## CELE_Y43F8A.2 (Lipoprotein) in Caenorhabditis elegans

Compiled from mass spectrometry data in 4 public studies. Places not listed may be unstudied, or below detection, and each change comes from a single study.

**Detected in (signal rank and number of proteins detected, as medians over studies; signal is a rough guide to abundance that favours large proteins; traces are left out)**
• young adult	rank 2800 of 5200 (2 studies, 2300 to 3200)

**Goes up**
• polysome fraction of Caenorhabditis elegans; GCN1 mutant vs wild type, young: 1.8-fold (n=3)
• insoluble fraction of lysate from non-synchronized hsp-17 deletion Caenorhabditis elegans heated at 37 °C; added Sip1 vs no added chaperone: 2.2-fold (n=4)

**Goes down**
• insoluble protein aggregates from Caenorhabditis elegans; day 6 vs day 0, wild type: quantified only in wt D0 (n=3)
• 1-day-old adult Caenorhabditis elegans wild-type worms; cisplatin (300 ug/ml, 6 h) vs untreated: 1.3-fold (n=4)
• 1-day-old adult Caenorhabditis elegans sek-1 mutant worms; cisplatin (300 ug/ml, 6 h) vs untreated, in sek-1 mutants: 1.5-fold (n=4)